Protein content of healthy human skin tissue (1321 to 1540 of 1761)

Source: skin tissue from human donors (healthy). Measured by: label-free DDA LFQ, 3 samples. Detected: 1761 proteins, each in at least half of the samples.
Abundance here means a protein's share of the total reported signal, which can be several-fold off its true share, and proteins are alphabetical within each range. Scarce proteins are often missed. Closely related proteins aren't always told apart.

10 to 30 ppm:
ATP-binding cassette sub-family D member 3 (ABCD3); Abl interactor 1 (ABI1/ABI2); Acyl-coenzyme A thioesterase 1 (ACOT1/ACOT2); Actin-like protein 6A (ACTL6A); Double-stranded RNA-specific adenosine deaminase (ADAR); Proteasomal ubiquitin receptor ADRM1 (ADRM1); Adenylosuccinate lyase (ADSL); Adenylosuccinate synthetase isozyme 2 (ADSS2); Mitochondrial inner membrane m-AAA protease component AFG3L2 (AFG3L2); S-adenosylhomocysteine hydrolase-like protein 1 (AHCYL1/AHCYL2); Aminoacyl tRNA synthase complex-interacting multifunctional protein 2 (AIMP2); Aldehyde dehydrogenase X, mitochondrial (ALDH1B1); THO complex subunit 4 (ALYREF); Acidic leucine-rich nuclear phosphoprotein 32 family member B (ANP32B); Acidic leucine-rich nuclear phosphoprotein 32 family member E (ANP32E); AP-1 complex subunit gamma-1 (AP1G1); AP-1 complex subunit mu-1 (AP1M1/AP1M2); Apolipoprotein L1 (APOL1); DCC-interacting protein 13-alpha (APPL1); Arfaptin-1 (ARFIP1).
ADP-ribosylation factor-like protein 3 (ARL3); ADP-ribosylation factor-like protein 6-interacting protein 1 (ARL6IP1); ATPase family AAA domain-containing protein 3A (ATAD3A/ATAD3C); ATP synthase F(1) complex subunit delta, mitochondrial (ATP5F1D); V-type proton ATPase subunit F (ATP6V1F); V-type proton ATPase subunit H (ATP6V1H); BAR/IMD domain-containing adapter protein 2 (BAIAP2); BolA-like protein 2 (BOLA2); BRI3-binding protein (BRI3BP/ARHGEF17); BRO1 domain-containing protein BROX (BROX); Complement C1r subcomponent (C1R); Complement component C6 (C6); Complement component C7 (C7); Complement component C8 beta chain (C8B); Calcium-binding protein 39 (CAB39); Calcyclin-binding protein (CACYBP); Multifunctional protein CAD (CAD); Calpain small subunit 2 (CAPNS2); Caspase-1 (CASP1/CARD16); Caveolae-associated protein 2 (CAVIN2).
Chromobox protein homolog 5 (CBX5); Hematopoietic progenitor cell antigen CD34 (CD34); Leukocyte surface antigen CD47 (CD47); CD99 antigen (CD99); Cell division cycle 5-like protein (CDC5L); MICOS complex subunit MIC19 (CHCHD3); Chromodomain-helicase-DNA-binding protein 4 (CHD4/CHD5/CHD3); Charged multivesicular body protein 4b (CHMP4B); Chloride intracellular channel protein 2 (CLIC2); Chloride intracellular channel protein 3 (CLIC3); Clathrin light chain A (CLTA); CCHC-type zinc finger nucleic acid binding protein (CNBP); Bifunctional coenzyme A synthase (COASY); Collagen alpha-1(XXVIII) chain (COL28A1); Procollagen galactosyltransferase 1 (COLGALT1); COP9 signalosome complex subunit 3 (COPS3); COP9 signalosome complex subunit 4 (COPS4); Coronin-7 (CORO7); Copine-1 (CPNE1); Cleavage and polyadenylation specificity factor subunit 6 (CPSF6).
Crk-like protein (CRKL); Beta/gamma crystallin domain-containing protein 1 (CRYBG1); Casein kinase II subunit beta (CSNK2B); Pro-cathepsin H (CTSH); Cullin-3 (CUL3); Cytochrome c (CYCS); Lanosterol 14-alpha demethylase (CYP51A1); DAZ-associated protein 1 (DAZAP1); N(G),N(G)-dimethylarginine dimethylaminohydrolase 1 (DDAH1); Nucleolar RNA helicase 2 (DDX21); Deoxyribose-phosphate aldolase (DERA); Dehydrogenase/reductase SDR family member 7 (DHRS7); DnaJ homolog subfamily C member 8 (DNAJC8); Dynamin-1-like protein (DNM1L); 5-hydroxymethyl-dUMP N-hydrolase (DNPH1); Desmocollin-2 (DSC2); Deoxyuridine 5'-triphosphate nucleotidohydrolase, mitochondrial (DUT); Enoyl-CoA hydratase domain-containing protein 3, mitochondrial (ECHDC3); Epidermal growth factor receptor (EGFR); Eukaryotic translation initiation factor 1A, X-chromosomal (EIF1AX/EIF1AY).
Eukaryotic translation initiation factor 3 subunit K (EIF3K); Alpha-endosulfine (ENSA/ARPP19); Epidermal growth factor receptor substrate 15 (EPS15); FAS-associated factor 2 (FAF2); Fumarylacetoacetase (FAH); Fatty acyl-CoA reductase 2 (FAR2); Fibulin-5 (FBLN5); Flotillin-1 (FLOT1); Flotillin-2 (FLOT2); Trifunctional purine biosynthetic protein adenosine-3 (GART); Glycine amidinotransferase, mitochondrial (GATM); Glutathione hydrolase 5 proenzyme (GGT5); Golgi apparatus protein 1 (GLG1); Glycolipid transfer protein (GLTP); Glia maturation factor gamma (GMFG); Golgi reassembly-stacking protein 2 (GORASP2); Glycogenin-1 (GYG1); GDH/6PGL endoplasmic bifunctional protein (H6PD); Histidine ammonia-lyase (HAL); Host cell factor 1 (HCFC1).
Histone deacetylase 1 (HDAC1/HDAC2); Heme-binding protein 1 (HEBP1); HLA class II histocompatibility antigen, DQ beta 1 chain (HLA-DQB1/HLA-DQB2); HLA class II histocompatibility antigen, DRB1 beta chain (HLA-DRB1); Heme oxygenase 1 (HMOX1); Heterogeneous nuclear ribonucleoprotein A/B (HNRNPAB); E3 ubiquitin-protein ligase HUWE1 (HUWE1); Interferon-induced transmembrane protein 1 (IFITM1/IFITM2/IFITM3); Immunoglobulin heavy variable 3-43D (IGHV3-43D/IGHV3-9); Interleukin-1 receptor antagonist protein (IL1RN); Isochorismatase domain-containing protein 2 (ISOC2); Inter-alpha-trypsin inhibitor heavy chain H3 (ITIH3); Ragulator complex protein LAMTOR1 (LAMTOR1); Lipopolysaccharide-binding protein (LBP); LIM domain and actin-binding protein 1 (LIMA1); Leucine-rich alpha-2-glycoprotein (LRG1); Leucine-rich repeat flightless-interacting protein 1 (LRRFIP1/LRRFIP2); Lactotransferrin (LTF); Amine oxidase [flavin-containing] A (MAOA); Methyl-CpG-binding protein 2 (MECP2).
Lactadherin (MFGE8); Malectin (MLEC); Myeloid cell nuclear differentiation antigen (MNDA); Mannosyl-oligosaccharide glucosidase (MOGS); Protein LYRIC (MTDH); Myeloid-derived growth factor (MYDGF); Unconventional myosin-Id (MYO1D); Unconventional myosin-If (MYO1F); F-box only protein 50 (NCCRP1); NADH dehydrogenase [ubiquinone] 1 alpha subcomplex subunit 12 (NDUFA12); NADH dehydrogenase [ubiquinone] 1 alpha subcomplex subunit 9, mitochondrial (NDUFA9); NADH dehydrogenase [ubiquinone] 1 beta subcomplex subunit 6 (NDUFB6); NADH dehydrogenase [ubiquinone] 1 beta subcomplex subunit 9 (NDUFB9); NADH dehydrogenase [ubiquinone] iron-sulfur protein 5 (NDUFS5); Nestin (NES); NPC intracellular cholesterol transporter 2 (NPC2); Sterol-4-alpha-carboxylate 3-dehydrogenase, decarboxylating (NSDHL); RNA cytosine C(5)-methyltransferase NSUN2 (NSUN2); Cleavage and polyadenylation specificity factor subunit 5 (NUDT21); Dynamin-like GTPase OPA1, mitochondrial (OPA1).
Oxysterol-binding protein 1 (OSBP/OSBP2); Serine/threonine-protein kinase PAK 2 (PAK2/PAK3/PAK1); Palladin (PALLD/MYPN); Pyruvate carboxylase, mitochondrial (PC); Choline-phosphate cytidylyltransferase A (PCYT1A/PCYT1B); Programmed cell death protein 10 (PDCD10); Programmed cell death protein 5 (PDCD5); PDZ and LIM domain protein 3 (PDLIM3); PDZ and LIM domain protein 7 (PDLIM7); p53 apoptosis effector related to PMP-22 (PERP); Prefoldin subunit 2 (PFDN2); Prefoldin subunit 5 (PFDN5); Phosphatidylinositol-binding clathrin assembly protein (PICALM/SNAP91); Phosphatidylinositol transfer protein beta isoform (PITPNB); Pyridoxal phosphate homeostasis protein (PLPBP); NADPH--cytochrome P450 reductase (POR); Serine/threonine-protein phosphatase 6 catalytic subunit (PPP6C); cAMP-dependent protein kinase catalytic subunit alpha (PRKACA/PRKACG); Proteasome subunit beta type-10 (PSMB10); Proteasome subunit beta type-7 (PSMB7).
Proteasome activator complex subunit 3 (PSME3); Prostaglandin F2 receptor negative regulator (PTGFRN); Parathymosin (PTMS); Serine/threonine-protein phosphatase 2A activator (PTPA); Receptor-type tyrosine-protein phosphatase C (PTPRC); Ras-related protein Rab-25 (RAB25); Ras-related protein Rab-35 (RAB35); Ras-related protein Rab-3D (RAB3D); Ras-related protein Rab-8A (RAB8A/RAB3B/RAB3C); E3 SUMO-protein ligase RanBP2 (RANBP2); RNA-binding protein 14 (RBM14); RNA-binding protein 39 (RBM39/RBM23); RNA-binding protein 8A (RBM8A); Regulator of chromosome condensation (RCC1); Large ribosomal subunit protein eL34 (RPL34); Small ribosomal subunit protein eS24 (RPS24); Ribosomal protein S6 kinase alpha-3 (RPS6KA3/RPS6KA1/RPS6KA6/…); Spliceosome associated factor 3, U4/U6 recycling protein (SART3); Septin-11 (SEPTIN11); Splicing factor 1 (SF1).
Sideroflexin-1 (SFXN1); Tricarboxylate transport protein, mitochondrial (SLC25A1); SWI/SNF-related matrix-associated actin-dependent regulator of chromatin subfamily A member 5 (SMARCA5/SMARCA1); SWI/SNF complex subunit SMARCC2 (SMARCC2); U1 small nuclear ribonucleoprotein 70 kDa (SNRNP70); Small nuclear ribonucleoprotein G (SNRPG/SNRPGP15); Sorting nexin-9 (SNX9); Sorbin and SH3 domain-containing protein 2 (SORBS2); Signal peptidase complex subunit 1 (SPCS1); Signal recognition particle subunit SRP68 (SRP68); Signal recognition particle subunit SRP72 (SRP72); Serrate RNA effector molecule homolog (SRRT); Serine/arginine-rich splicing factor 6 (SRSF6); Metalloreductase STEAP4 (STEAP4); Syntaxin-4 (STX4); Inactive C-alpha-formylglycine-generating enzyme 2 (SUMF2); Nesprin-2 (SYNE2); Synaptogyrin-2 (SYNGR2); Synemin (SYNM); Antigen peptide transporter 1 (TAP1).
Tubulin-folding cofactor B (TBCB); F-box-like/WD repeat-containing protein TBL1XR1 (TBL1XR1/TBL1X); Transcription factor A, mitochondrial (TFAM); Protein TFG (TFG); Triokinase/FMN cyclase (TKFC); Transmembrane 9 superfamily member 2 (TM9SF2); Transmembrane 9 superfamily member 3 (TM9SF3); DNA topoisomerase 2-beta (TOP2B); Tumor susceptibility gene 101 protein (TSG101); Translocator protein (TSPO); Twinfilin-1 (TWF1); Splicing factor U2AF 35 kDa subunit (U2AF1/U2AF1L4); NEDD8-activating enzyme E1 catalytic subunit (UBA3); Ubiquitin-like modifier-activating enzyme 6 (UBA6); NEDD8-conjugating enzyme Ubc12 (UBE2M); Ubiquitin-conjugating enzyme E2 variant 2 (UBE2V2); Ubiquitin carboxyl-terminal hydrolase isozyme L3 (UCHL3); E3 UFM1-protein ligase 1 (UFL1); Cytochrome b-c1 complex subunit 6, mitochondrial (UQCRH/UQCRHL); Vacuolar protein sorting-associated protein 4B (VPS4B/FIGNL1).